## Os03g0292800 (Os03g0292800 protein) in Oryza sativa

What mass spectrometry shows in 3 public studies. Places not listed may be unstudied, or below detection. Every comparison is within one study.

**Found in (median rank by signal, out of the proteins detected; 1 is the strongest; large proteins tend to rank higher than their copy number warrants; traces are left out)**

• seedling: rank 1300 of 4200 (1 study)
• seed: rank 2000 of 6000 (1 study)
• leaf: rank 4000 of 7500 (1 study)

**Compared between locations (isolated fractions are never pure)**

• Oryza sativa; seed vs leaf: 8.9× higher (n=3)